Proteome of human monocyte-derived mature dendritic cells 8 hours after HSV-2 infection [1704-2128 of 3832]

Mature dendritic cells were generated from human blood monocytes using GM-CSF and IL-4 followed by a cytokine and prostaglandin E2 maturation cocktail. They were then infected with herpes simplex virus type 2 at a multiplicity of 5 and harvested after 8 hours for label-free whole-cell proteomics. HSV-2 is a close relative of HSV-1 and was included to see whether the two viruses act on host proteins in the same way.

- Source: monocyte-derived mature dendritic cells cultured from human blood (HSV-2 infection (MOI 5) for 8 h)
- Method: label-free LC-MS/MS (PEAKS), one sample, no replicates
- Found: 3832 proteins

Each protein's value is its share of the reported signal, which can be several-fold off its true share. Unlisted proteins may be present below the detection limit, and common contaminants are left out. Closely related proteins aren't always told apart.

Signal transducing adapter molecule 2 (STAM2): 62 ppm; Mitochondrial glutathione transporter SLC25A40 (SLC25A40): 61 ppm; Dynactin subunit 4 (DCTN4): 61 ppm; Mitochondrial Rho GTPase (RHOT1): 61 ppm; TBC1 domain family member 9B (TBC1D9B): 61 ppm; Vesicle-associated membrane protein-associated protein B/C (VAPB): 61 ppm; Neurabin-2 (PPP1R9B): 61 ppm; Importin subunit alpha-4 (KPNA3): 61 ppm; Gasdermin domain containing 1 isoform CRA_d (GSDMD): 61 ppm; Coiled-coil domain-containing protein 22 (CCDC22): 61 ppm; Branched-chain alpha-ketoacid dehydrogenase kinase (BCKDK): 61 ppm; Paxillin (PXN): 61 ppm; Serine/threonine-protein phosphatase 2A 65 kDa regulatory subunit A beta isoform (PPP2R1B): 61 ppm; Reticulon (RTN4): 61 ppm; Signal transducing adapter molecule 1 (STAM): 61 ppm; Tensin-3 (TNS3): 61 ppm; Apoptotic chromatin condensation inducer in the nucleus (ACIN1): 61 ppm.
Ubiquitin-conjugating enzyme E2 R2 (UBE2R2): 61 ppm; Nuclear cap-binding protein subunit 1 (NCBP1): 61 ppm; CAD protein (CAD): 61 ppm; Sialic acid-binding Ig-like lectin 7 (SIGLEC7): 60 ppm; ARF GTPase-activating protein GIT2 (GIT2): 60 ppm; CD180 antigen (CD180): 60 ppm; Coiled-coil domain-containing protein 88B (CCDC88B): 60 ppm; Disintegrin and metalloproteinase domain-containing protein 8 (ADAM8): 60 ppm; Virion host shutoff protein (UL41) from Human herpesvirus 1: 60 ppm; Sorting nexin-11 (SNX11): 60 ppm; Thioredoxin domain-containing protein 12 (TXNDC12): 60 ppm; Ubiquitin-like modifier-activating enzyme ATG7 (ATG7): 60 ppm; AP-3 complex subunit delta-1 (AP3D1): 60 ppm; Esterase OVCA2 (OVCA2): 60 ppm; Calcium/calmodulin-dependent protein kinase type 1D (CAMK1D): 60 ppm; Lysophosphatidylserine lipase ABHD12 (ABHD12): 59 ppm; Unconventional myosin-Ic (MYO1C): 59 ppm.
Interferon-induced 35 kDa protein (IFI35): 59 ppm; Rho GTPase-activating protein 4 (ARHGAP4): 59 ppm; Programmed cell death protein 4 (PDCD4): 59 ppm; NudC domain-containing protein 1 (NUDCD1): 59 ppm; Immunoglobulin superfamily member 8 (IGSF8): 59 ppm; 40-kDa huntingtin-associated protein (F8A1): 59 ppm; Serine/threonine-protein kinase UL13 (UL13) from Human herpesvirus 1: 59 ppm; SLAM family member 7 (SLAMF7): 59 ppm; Bcl-2-like protein 1 (BCL2L1): 58 ppm; Triokinase/FMN cyclase (TKFC): 58 ppm; Reticulophagy regulator 3 (RETREG3): 58 ppm; UDP-N-acetylhexosamine pyrophosphorylase-like protein 1 (UAP1L1): 58 ppm; Capsid vertex component 1 (CVC1) from Human herpesvirus 1: 58 ppm; N-myc-interactor (NMI): 58 ppm; Cullin-1 (CUL1): 58 ppm; Cullin-2 (CUL2): 58 ppm; 3'(2'),5'-bisphosphate nucleotidase 1 (BPNT1): 58 ppm.
PDZ and LIM domain protein 7 (PDLIM7): 58 ppm; Transcriptional activator protein Pur-alpha (PURA): 58 ppm; Rho GTPase-activating protein 17 (ARHGAP17): 58 ppm; GDP-fucose protein O-fucosyltransferase 1 (POFUT1): 58 ppm; Alpha-2-macroglobulin receptor-associated protein (LRPAP1): 58 ppm; Regulator of chromosome condensation (RCC1): 58 ppm; Ubiquitin carboxyl-terminal hydrolase isozyme L3 (UCHL3): 58 ppm; NEDD8-activating enzyme E1 regulatory subunit (NAE1): 58 ppm; MMS19 nucleotide excision repair protein homolog (MMS19): 58 ppm; Methylsterol monooxygenase 1 (MSMO1): 58 ppm; Choline-phosphate cytidylyltransferase A (PCYT1A): 57 ppm; Ras-related protein R-Ras (RRAS): 57 ppm; Splicing factor 3B subunit 6 (SF3B6): 57 ppm; Replication protein A 32 kDa subunit (RPA2): 57 ppm; Synaptosomal-associated protein 23 (SNAP23): 57 ppm; Ribulose-phosphate 3-epimerase (RPE): 57 ppm; Coiled-coil-helix-coiled-coil-helix domain-containing protein 2 (CHCHD2): 57 ppm.
Heterochromatin protein 1-binding protein 3 (HP1BP3): 57 ppm; Thioredoxin reductase 2 mitochondrial (TXNRD2): 57 ppm; Peptidyl-prolyl cis-trans isomerase FKBP8 (FKBP8): 57 ppm; Serine/threonine-protein kinase 26 (STK26): 57 ppm; ER membrane protein complex subunit 1 (EMC1): 57 ppm; CD83 antigen (CD83): 57 ppm; Large ribosomal subunit protein mL44 (MRPL44): 57 ppm; Zinc finger CCHC domain-containing protein 8 (ZCCHC8): 57 ppm; 26S proteasome non-ATPase regulatory subunit 4 (PSMD4): 57 ppm; Lysophospholipid acyltransferase 5 (LPCAT3): 57 ppm; Large ribosomal subunit protein mL48 (MRPL48): 57 ppm; Proteasome subunit beta type-5 (PSMB5): 57 ppm; Tyrosine-protein kinase Fgr (FGR): 57 ppm; Syntaxin-5 (STX5): 57 ppm; Vam6/Vps39-like protein (VPS39): 57 ppm; RAC-alpha serine/threonine-protein kinase (AKT1): 57 ppm; Fumarylacetoacetase (FAH): 56 ppm.
Stromal membrane-associated protein 2 (SMAP2): 56 ppm; Arfaptin-1 (ARFIP1): 56 ppm; Coatomer subunit gamma-2 (COPG2): 56 ppm; Protein O-GlcNAcase (OGA): 56 ppm; Phosphatidylinositol 3,4,5-trisphosphate 5-phosphatase 1 (INPP5D): 56 ppm; Ubiquitin-like modifier-activating enzyme 5 (UBA5): 56 ppm; Sepiapterin reductase (SPR): 56 ppm; Plexin-A1 (PLXNA1): 56 ppm; Translocon-associated protein subunit gamma (SSR3): 56 ppm; COMM domain-containing protein 3 (COMMD3): 56 ppm; 5'-3' exoribonuclease 2 (XRN2): 56 ppm; NADH-ubiquinone oxidoreductase 75 kDa subunit, mitochondrial (NDUFS1): 56 ppm; FYVE, RhoGEF and PH domain-containing protein 2 (FGD2): 56 ppm; PEST proteolytic signal-containing nuclear protein (PCNP): 56 ppm; Beta-glucuronidase (GUSB): 56 ppm; Cytohesin-1 (CYTH1): 56 ppm; Endophilin-B1 (SH3GLB1): 56 ppm.
KH domain-containing RNA-binding protein QKI (QKI): 56 ppm; UV excision repair protein RAD23 homolog A (RAD23A): 56 ppm; Legumain (LGMN): 56 ppm; Vesicle-associated membrane protein 8 (VAMP8): 56 ppm; Vacuolar protein sorting-associated protein 4A (VPS4A): 56 ppm; Thimet oligopeptidase (THOP1): 56 ppm; Rho GTPase-activating protein 30 (ARHGAP30): 55 ppm; RAD50-interacting protein 1 (RINT1): 55 ppm; WD repeat domain phosphoinositide-interacting protein 2 (WIPI2): 55 ppm; Importin subunit alpha-1 (KPNA2): 55 ppm; H/ACA ribonucleoprotein complex subunit 1 (GAR1): 55 ppm; Methylglutaconyl-CoA hydratase, mitochondrial (AUH): 55 ppm; Cell division cycle 5-like protein (CDC5L): 55 ppm; HCG2044781 (PEDS1-UBE2V1): 55 ppm; Very-long-chain (3R)-3-hydroxyacyl-CoA dehydratase 3 (HACD3): 55 ppm; Stromal cell-derived factor 2 (SDF2): 55 ppm; Golgi phosphoprotein 3 (GOLPH3): 55 ppm.
N-alpha-acetyltransferase 50 (NAA50): 55 ppm; Immunity-related GTPase family Q protein (IRGQ): 55 ppm; Oxygen-dependent coproporphyrinogen-III oxidase, mitochondrial (CPOX): 55 ppm; Glycylpeptide N-tetradecanoyltransferase 1 (NMT1): 55 ppm; Geranylgeranyl transferase type-2 subunit alpha (RABGGTA): 55 ppm; High mobility group protein B3 (HMGB3): 55 ppm; Inactive C-alpha-formylglycine-generating enzyme 2 (SUMF2): 55 ppm; RNA-binding protein 25 (RBM25): 54 ppm; Liprin-beta-2 (PPFIBP2): 54 ppm; Selenoprotein F (SELENOF): 54 ppm; Cleavage stimulation factor subunit 2 (CSTF2): 54 ppm; Glutathione S-transferase theta-1 (GSTT1): 54 ppm; SLC35A4 upstream open reading frame protein (SLC35A4): 54 ppm; N-alpha-acetyltransferase 10 (NAA10): 54 ppm; Large ribosomal subunit protein eL31 (RPL31): 54 ppm; ADP-ribosylhydrolase ARH3 (ADPRS): 54 ppm; SEC23-interacting protein (SEC23IP): 54 ppm.
SLAM family member 5 (CD84): 54 ppm; Nardilysin (NRDC): 54 ppm; ATP-dependent Clp protease proteolytic subunit, mitochondrial (CLPP): 54 ppm; Pre-B-cell leukemia transcription factor-interacting protein 1 (PBXIP1): 54 ppm; Signal recognition particle subunit SRP54 (SRP54): 53 ppm; DNA polymerase catalytic subunit (UL30) from Human herpesvirus 1: 53 ppm; U6 snRNA-associated Sm-like protein LSm1 (LSM1): 53 ppm; Signal transducer and activator of transcription 5B (STAT5B): 53 ppm; Eukaryotic translation initiation factor 4B (EIF4B): 53 ppm; Membrane-associated progesterone receptor component 2 (PGRMC2): 53 ppm; Vacuolar protein sorting-associated protein 33A (VPS33A): 53 ppm; Serine/threonine-protein phosphatase (PPP1CC): 53 ppm; Elongation factor 1-delta (EEF1D): 53 ppm; Serine/arginine-rich-splicing factor 4 (SRSF4): 53 ppm; Bleomycin hydrolase (BLMH): 53 ppm; 1 4-alpha-glucan-branching enzyme (GBE1): 53 ppm; Receptor-interacting serine/threonine-protein kinase 1 (RIPK1): 53 ppm.
Ubiquitin carboxyl-terminal hydrolase 15 (USP15): 53 ppm; Ubiquitin-like modifier-activating enzyme 7 (UBA7): 53 ppm; Fragile X mental retardation syndrome-related protein 1 (FXR1): 53 ppm; Protocadherin Fat 4 (FAT4): 52 ppm; Polyadenylate-binding protein 4 (PABPC4): 52 ppm; Presequence protease, mitochondrial (PITRM1): 52 ppm; Glioma pathogenesis-related protein 1 (GLIPR1): 52 ppm; Ubiquitin carboxyl-terminal hydrolase 7 (USP7): 52 ppm; Tetratricopeptide repeat protein 1 (TTC1): 52 ppm; Anoctamin-6 (ANO6): 52 ppm; AP-3 complex subunit sigma-1 (AP3S1): 52 ppm; RNA-binding protein 12 (RBM12): 52 ppm; Retinal rod rhodopsin-sensitive cGMP 3',5'-cyclic phosphodiesterase subunit delta (PDE6D): 52 ppm; Alpha-taxilin (TXLNA): 52 ppm; TIP41-like protein (TIPRL): 52 ppm; Secretory carrier-associated membrane protein 4 (SCAMP4): 52 ppm; Pyridoxine-5'-phosphate oxidase (PNPO): 52 ppm.
WD repeat-containing protein 11 (WDR11): 51 ppm; WASH complex subunit 4 (WASHC4): 51 ppm; Ras-related protein Rab-30 (RAB30): 51 ppm; Bifunctional UDP-N-acetylglucosamine 2-epimerase/N-acetylmannosamine kinase (GNE): 51 ppm; Guanine nucleotide-binding protein subunit gamma (GNG2): 51 ppm; Protein mago nashi homolog (MAGOH): 51 ppm; Vacuolar protein sorting-associated protein 28 homolog (VPS28): 51 ppm; Mitochondrial import receptor subunit TOM40 homolog (TOMM40): 51 ppm; Neutrophil cytosol factor 4 (NCF4): 51 ppm; Selenoprotein T (SELENOT): 51 ppm; Protein phosphatase 1G (PPM1G): 51 ppm; PHD finger-like domain-containing protein 5A (PHF5A): 51 ppm; Synaptopodin (SYNPO): 51 ppm; Testis-expressed protein 264 (TEX264): 51 ppm; Deaminated glutathione amidase (NIT1): 51 ppm; Ladinin-1 (LAD1): 51 ppm; NLR family CARD domain-containing protein 4 (NLRC4): 50 ppm.
Triplex capsid protein 1 (TRX1) from Human herpesvirus 1: 50 ppm; Protein phosphatase 3 catalytic subunit alpha (PPP3CA): 50 ppm; ATP-binding cassette sub-family D member 1 (ABCD1): 50 ppm; Trafficking protein particle complex subunit 2-like protein (TRAPPC2L): 50 ppm; Alpha-mannosidase 2C1 (MAN2C1): 50 ppm; m7GpppX diphosphatase (DCPS): 50 ppm; Endothelial differentiation-related factor 1 (EDF1): 50 ppm; Rho GTPase-activating protein 10 (ARHGAP10): 50 ppm; Echinoderm microtubule associated protein like 3 isoform CRA_e (EML3): 50 ppm; Ribose-phosphate pyrophosphokinase 3 (PRPS1L1): 50 ppm; Rap1 GTPase-GDP dissociation stimulator 1 (RAP1GDS1): 50 ppm; GRIP1-associated protein 1 (GRIPAP1): 50 ppm; Protein US2 (US2) from Human herpesvirus 1: 50 ppm; Rab3 GTPase-activating protein non-catalytic subunit (RAB3GAP2): 49 ppm; Leucine-rich repeat and calponin homology domain-containing protein 4 (LRCH4): 49 ppm; Serglycin (SRGN): 49 ppm; NIF3-like protein 1 (NIF3L1): 49 ppm.
Tyrosine-protein kinase BTK (BTK): 49 ppm; Nucleosome assembly protein 1-like 1 (NAP1L1): 49 ppm; Importin subunit alpha-5 (KPNA1): 49 ppm; Small glutamine-rich tetratricopeptide repeat-containing protein beta (SGTB): 49 ppm; Gamma-glutamyl hydrolase (GGH): 49 ppm; Lariat debranching enzyme (DBR1): 49 ppm; Semaphorin-4A (SEMA4A): 49 ppm; Alpha-ketoglutarate dehydrogenase component 4 (KGD4): 49 ppm; Synaptophysin-like protein 1 (SYPL1): 49 ppm; Zinc finger protein ZPR1 (ZPR1): 49 ppm; Calumenin (CALU): 49 ppm; Putative phospholipase B-like 2 (PLBD2): 49 ppm; Vesicle-associated membrane protein 7 (VAMP7): 49 ppm; Peroxisomal membrane protein PEX14 (PEX14): 48 ppm; Syntenin-1 (SDCBP): 48 ppm; Calcium uniporter protein mitochondrial (MCU): 48 ppm; LIM domain and actin-binding protein 1 (LIMA1): 48 ppm.
MYG1 exonuclease (MYG1): 48 ppm; Solute carrier family 2, facilitated glucose transporter member 6 (SLC2A6): 48 ppm; Phosphoribosyl pyrophosphate synthase-associated protein 2 (PRPSAP2): 48 ppm; Aldehyde dehydrogenase X, mitochondrial (ALDH1B1): 48 ppm; ADP-ribosylation factor-binding protein GGA1 (GGA1): 48 ppm; NADH dehydrogenase [ubiquinone] 1 alpha subcomplex subunit 2 (NDUFA2): 48 ppm; Beta/gamma crystallin domain-containing protein 1 (CRYBG1): 47 ppm; Beta-hexosaminidase subunit beta (HEXB): 47 ppm; Protein NDRG3 (NDRG3): 47 ppm; TNFAIP3-interacting protein 1 (TNIP1): 47 ppm; Surfeit locus protein 4 (SURF4): 47 ppm; Serine/threonine-protein kinase 38 (STK38): 47 ppm; H/ACA ribonucleoprotein complex subunit DKC1 (DKC1): 47 ppm; Casein kinase II subunit alpha' (CSNK2A2): 47 ppm; Twinfilin-1 (TWF1): 47 ppm; Peptidyl-tRNA hydrolase 2 mitochondrial (PTRH2): 47 ppm; N-acetylglucosamine-6-sulfatase (GNS): 47 ppm.
Vesicle-associated membrane protein 2 (VAMP2): 47 ppm; Ubiquitin domain-containing protein UBFD1 (UBFD1): 47 ppm; Protein DOP1B (DOP1B): 47 ppm; AT-rich interactive domain-containing protein 1A (ARID1A): 47 ppm; ATP-binding cassette sub-family D member 3 (ABCD3): 47 ppm; Obscurin (OBSCN): 47 ppm; Adenosylhomocysteinase 3 (AHCYL2): 47 ppm; COP9 signalosome complex subunit 1 (GPS1): 46 ppm; Zinc finger protein ubi-d4 (DPF2): 46 ppm; Regulation of nuclear pre-mRNA domain-containing protein 1B (RPRD1B): 46 ppm; Glycogen [starch] synthase, muscle (GYS1): 46 ppm; 2',5'-phosphodiesterase 12 (PDE12): 46 ppm; Splicing factor 3B subunit 5 (SF3B5): 46 ppm; Pre-mRNA 3'-end-processing factor FIP1 (FIP1L1): 46 ppm; Ras-related GTP-binding protein C (RRAGC): 46 ppm; Protein RER1 (RER1): 46 ppm; NF-kappa-B inhibitor epsilon (NFKBIE): 46 ppm.
Rho guanine nucleotide exchange factor 7 (ARHGEF7): 46 ppm; WD40 repeat-containing protein SMU1 (SMU1): 46 ppm; NADH dehydrogenase [ubiquinone] 1 beta subcomplex subunit 8, mitochondrial (NDUFB8): 46 ppm; Large ribosomal subunit protein mL53 (MRPL53): 46 ppm; AP-1 complex subunit sigma-2 (AP1S2): 46 ppm; Ankyrin repeat and LEM domain-containing protein 2 (ANKLE2): 46 ppm; Actin-related protein 2/3 complex subunit 5-like protein (ARPC5L): 46 ppm; Myoferlin (MYOF): 46 ppm; Branched-chain-amino-acid aminotransferase (BCAT2): 46 ppm; Voltage-dependent anion-selective channel protein 2 (VDAC2): 46 ppm; Ubiquitin-fold modifier-conjugating enzyme 1 (UFC1): 46 ppm; Transforming acidic coiled-coil-containing protein 3 (TACC3): 46 ppm; Ras-related protein Rap-2a (RAP2A): 46 ppm; Tyrosine-protein phosphatase non-receptor type 11 (PTPN11): 46 ppm; Torsin-1A (TOR1A): 45 ppm; Brefeldin A-inhibited guanine nucleotide-exchange protein 1 (ARFGEF1): 45 ppm; NADH dehydrogenase [ubiquinone] 1 beta subcomplex subunit 4 (NDUFB4): 45 ppm.
Phospholipase A-2-activating protein (PLAA): 45 ppm; 7-dehydrocholesterol reductase (DHCR7): 45 ppm; Histone-binding protein RBBP7 (RBBP7): 45 ppm; Phosphoinositide 3-kinase regulatory subunit 5 (PIK3R5): 45 ppm; Serine/threonine-protein phosphatase 2A 56 kDa regulatory subunit delta isoform (PPP2R5D): 45 ppm; Dedicator of cytokinesis protein 11 (DOCK11): 45 ppm; Protein transport protein Sec24A (SEC24A): 45 ppm; Protein NipSnap homolog 3A (NIPSNAP3A): 45 ppm; Syntaxin-11 (STX11): 45 ppm; Telomerase RNA component interacting RNase (TRIR): 45 ppm; Interferon-induced protein with tetratricopeptide repeats 3 (IFIT3): 45 ppm; Glycogen debranching enzyme (AGL): 45 ppm; Tubulin-specific chaperone D (TBCD): 45 ppm; Arf-GAP with coiled-coil, ANK repeat and PH domain-containing protein 2 (ACAP2): 45 ppm; Mitochondrial import inner membrane translocase subunit Tim9 (TIMM9): 44 ppm; U4/U6.U5 tri-snRNP-associated protein 1 (SART1): 44 ppm; Protein phosphatase 1 regulatory subunit 21 (PPP1R21): 44 ppm.
NADH dehydrogenase [ubiquinone] iron-sulfur protein 7, mitochondrial (NDUFS7): 44 ppm; Gamma-interferon-inducible protein 16 (IFI16): 44 ppm; Endoglin (ENG): 44 ppm; Importin-9 (IPO9): 44 ppm; UDP-glucose 6-dehydrogenase (UGDH): 44 ppm; La-related protein 1 (LARP1): 44 ppm; Dynamin-1-like protein (DNM1L): 44 ppm; Structural maintenance of chromosomes protein 1A (SMC1A): 44 ppm; Heat shock-related 70 kDa protein 2 (HSPA2): 44 ppm; Latexin (LXN): 44 ppm; ADP-ribosylhydrolase ARH1 (ADPRH): 44 ppm; TBC1 domain family member 4 (TBC1D4): 44 ppm; Serine dehydratase-like (SDSL): 44 ppm; WD repeat-containing protein 55 (WDR55): 44 ppm; Zinc transporter 7 (SLC30A7): 44 ppm; Protein YIPF5 (YIPF5): 44 ppm; Transcription elongation factor SPT6 (SUPT6H): 44 ppm.
Serine/threonine-protein phosphatase 6 regulatory subunit 3 (PPP6R3): 43 ppm; E3 UFM1-protein ligase 1 (UFL1): 43 ppm; Ras-related protein Rap-2c (RAP2C): 43 ppm; Envelope protein UL45 (UL45) from Human herpesvirus 1: 43 ppm; Epsin-1 (EPN1): 43 ppm; Poly(U)-binding-splicing factor PUF60 (PUF60): 43 ppm; Serine/arginine repetitive matrix protein 1 (SRRM1): 43 ppm; Eukaryotic translation elongation factor 1 epsilon-1 (EEF1E1): 43 ppm; TBC1 domain family member 10A (TBC1D10A): 43 ppm; Envelope glycoprotein G (gG) from Human herpesvirus 1: 43 ppm; Adenosine deaminase (ADA): 43 ppm; Probable cysteine--tRNA ligase, mitochondrial (CARS2): 43 ppm; TSC22 domain family protein 4 (TSC22D4): 43 ppm; Ribonucleoprotein PTB-binding 1 (RAVER1): 43 ppm; Homeobox protein HMX3 (HMX3): 43 ppm; Intercellular adhesion molecule 3 (ICAM3): 43 ppm; Vesicle transport through interaction with t-SNAREs homolog 1B (VTI1B): 43 ppm.
Dysferlin (DYSF): 43 ppm; ATP-dependent RNA helicase DDX39A (DDX39A): 43 ppm; Cleavage stimulation factor subunit 1 (CSTF1): 42 ppm; Protein MTSS 1 (MTSS1): 42 ppm; Electrogenic aspartate/glutamate antiporter SLC25A13, mitochondrial (SLC25A13): 42 ppm; 26S proteasome non-ATPase regulatory subunit 5 (PSMD5): 42 ppm; Y-box-binding protein 3 (YBX3): 42 ppm; Ubiquitin-conjugating enzyme E2 G2 (UBE2G2): 42 ppm; Proto-oncogene tyrosine-protein kinase Src (SRC): 42 ppm; DnaJ (Hsp40) homolog subfamily B member 12 isoform CRA_c (DNAJB12): 42 ppm; Armadillo-like helical domain-containing protein 3 (ARMH3): 42 ppm; Ras-related protein Rab-27A (RAB27A): 42 ppm; Interleukin-27 subunit beta (EBI3): 42 ppm; Golgin subfamily A member 3 (GOLGA3): 42 ppm; EH domain-binding protein 1-like protein 1 (EHBP1L1): 42 ppm; ER membrane protein complex subunit 8 (EMC8): 42 ppm; Histidine--tRNA ligase, mitochondrial (HARS2): 42 ppm.
Putative dehydrogenase/reductase SDR family member 4-like 1 (DHRS4L1): 42 ppm; Neudesin (NENF): 42 ppm; Ras-related protein Rab-43 (RAB43): 42 ppm; 1-phosphatidylinositol 4,5-bisphosphate phosphodiesterase beta-3 (PLCB3): 42 ppm; CDGSH iron-sulfur domain-containing protein 1 (CISD1): 41 ppm; NADH dehydrogenase [ubiquinone] iron-sulfur protein 8 mitochondrial (NDUFS8): 41 ppm; Translation initiation factor eIF2B subunit epsilon (EIF2B5): 41 ppm; Mitochondrial antiviral-signaling protein (MAVS): 41 ppm; LEM domain-containing protein 2 (LEMD2): 41 ppm; Serine/arginine-rich splicing factor 9 (SRSF9): 41 ppm; Rho-associated protein kinase 2 (ROCK2): 41 ppm; mRNA export factor (RAE1): 41 ppm; Striatin (STRN): 41 ppm; GTPase NRas (NRAS): 41 ppm; Nucleolysin TIAR (TIAL1): 41 ppm; Ly6/PLAUR domain-containing protein 3 (LYPD3): 41 ppm; 3-phosphoinositide-dependent protein kinase 1 (PDPK1): 41 ppm.
Ras-related protein Rab-13 (RAB13): 41 ppm; HLA class I histocompatibility antigen, alpha chain E (HLA-E): 41 ppm; Trafficking protein particle complex subunit 11 (TRAPPC11): 41 ppm; Peptidyl-prolyl cis-trans isomerase NIMA-interacting 1 (PIN1): 41 ppm; Histone deacetylase 1 (HDAC1): 41 ppm; Geranylgeranyl transferase type-2 subunit beta (RABGGTB): 41 ppm; Polyadenylate-binding protein-interacting protein 1 (PAIP1): 41 ppm; NADH dehydrogenase [ubiquinone] 1 beta subcomplex subunit 9 (NDUFB9): 41 ppm; Cytosolic iron-sulfur assembly component 2A (CIAO2A): 41 ppm; Vacuolar-sorting protein SNF8 (SNF8): 41 ppm; Ran-binding protein 3 (RANBP3): 41 ppm; Protein phosphatase 1B (PPM1B): 41 ppm; Serine/threonine-protein kinase WNK1 (WNK1): 40 ppm; Nuclear pore glycoprotein p62 (NUP62): 40 ppm; Cysteine protease ATG4B (ATG4B): 40 ppm; Scaffold attachment factor B1 (SAFB): 40 ppm; Active breakpoint cluster region-related protein (ABR): 40 ppm.
Angiotensin-converting enzyme (ACE): 40 ppm; Cytoplasmic dynein 1 light intermediate chain 2 (DYNC1LI2): 40 ppm; C4b-binding protein alpha chain (C4BPA): 40 ppm; Trafficking protein particle complex subunit 10 (TRAPPC10): 40 ppm; Transmembrane emp24 domain-containing protein 4 (TMED4): 40 ppm; Probable E3 ubiquitin-protein ligase HERC4 (HERC4): 40 ppm; BRISC complex subunit Abraxas 2 (ABRAXAS2): 40 ppm; 1-acyl-sn-glycerol-3-phosphate acyltransferase gamma (AGPAT3): 40 ppm; E3 ubiquitin-protein ligase RNF114 (RNF114): 40 ppm; Kynurenine 3-monooxygenase (KMO): 40 ppm; Phosphoribosylformylglycinamidine synthase (PFAS): 40 ppm; Protein transport protein Sec24B (SEC24B): 40 ppm; Complex I assembly factor ACAD9, mitochondrial (ACAD9): 40 ppm; Cytochrome P450 20A1 (CYP20A1): 40 ppm; RNA-binding protein 4 (RBM4): 39 ppm; B-cell lymphoma/leukemia 10 (BCL10): 39 ppm; OCIA domain-containing protein 1 (OCIAD1): 39 ppm.
Vacuolar protein sorting-associated protein 33B (VPS33B): 39 ppm; DNA-directed RNA polymerases I II and III subunit RPABC1 (POLR2E): 39 ppm; Chitobiosyldiphosphodolichol beta-mannosyltransferase (ALG1): 39 ppm; Transforming acidic coiled-coil-containing protein 1 (TACC1): 39 ppm; Signal transducer and activator of transcription 6 (STAT6): 39 ppm; Tubulin alpha-4A chain (TUBA4A): 39 ppm; Non-selective voltage-gated ion channel VDAC1 (VDAC1): 39 ppm; Protein ELYS (AHCTF1): 39 ppm; V-type proton ATPase subunit S1 (ATP6AP1): 39 ppm; E3 ubiquitin-protein ligase TRIM21 (TRIM21): 39 ppm; Metaxin-1 (MTX1): 39 ppm; Chromodomain-helicase-DNA-binding protein 4 (CHD4): 39 ppm; Cytoplasmic aconitate hydratase (ACO1): 39 ppm; Plasma membrane calcium-transporting ATPase 4 (ATP2B4): 39 ppm; Cytochrome c oxidase assembly factor 6 homolog (COA6): 39 ppm; Glutaredoxin-related protein 5, mitochondrial (GLRX5): 39 ppm; Protein TAMALIN (TAMALIN): 38 ppm.
NADH dehydrogenase [ubiquinone] iron-sulfur protein 4, mitochondrial (NDUFS4): 38 ppm; Cullin-5 (CUL5): 38 ppm; Hexokinase-1 (HK1): 38 ppm; U4/U6 small nuclear ribonucleoprotein Prp4 (PRPF4): 38 ppm; Integrin alpha-L (ITGAL): 38 ppm; WD repeat-containing protein 37 (WDR37): 38 ppm; cAMP-responsive element modulator (CREM): 38 ppm; Nucleoporin p58/p45 (NUP58): 38 ppm; Peptidyl-prolyl cis-trans isomerase D (PPID): 38 ppm; Extended synaptotagmin-2 (ESYT2): 38 ppm; Intersectin-2 (ITSN2): 38 ppm; NADH dehydrogenase [ubiquinone] iron-sulfur protein 2, mitochondrial (NDUFS2): 38 ppm; NFU1 iron-sulfur cluster scaffold homolog, mitochondrial (NFU1): 38 ppm; Iron-sulfur cluster assembly enzyme ISCU (ISCU): 37 ppm; Sedoheptulokinase (A0A0B4J2A0): 37 ppm; Serum paraoxonase/arylesterase 2 (PON2): 37 ppm; Cell cycle control protein 50A (TMEM30A): 37 ppm.